**Tmeff2, Transmembrane protein with EGF-like and two follistatin-like domains 2 in Rattus norvegicus [A0A0G2JZU6]**

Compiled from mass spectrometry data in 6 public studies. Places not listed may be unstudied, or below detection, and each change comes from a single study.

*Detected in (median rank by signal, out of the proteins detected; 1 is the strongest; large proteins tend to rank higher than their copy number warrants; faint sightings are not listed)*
- hippocampus — no. 3200 of 4800 (3 studies, 2300 to 3900)
- neurointermediate lobe of pituitary — no. 4200 of 7300 (2 studies, 3700 to 4600)
- frontal cortex — no. 4400 of 6700 (1 study)